# Candida albicans orf19.9759 Mitochondrial 54S ribosomal protein YmL7/YmL5

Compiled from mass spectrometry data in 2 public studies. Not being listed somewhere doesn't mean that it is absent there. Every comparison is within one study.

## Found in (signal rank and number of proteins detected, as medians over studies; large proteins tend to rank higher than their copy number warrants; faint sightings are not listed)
cultured cells [#1000 of 3300 (1 study)]
bone marrow-derived macrophages (Mus musculus with Candida albicans) [#3700 of 9300 (1 study)]

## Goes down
Candida albicans SC5314 cells | Lee medium vs YNB minimal medium | 2.5-fold (n=4)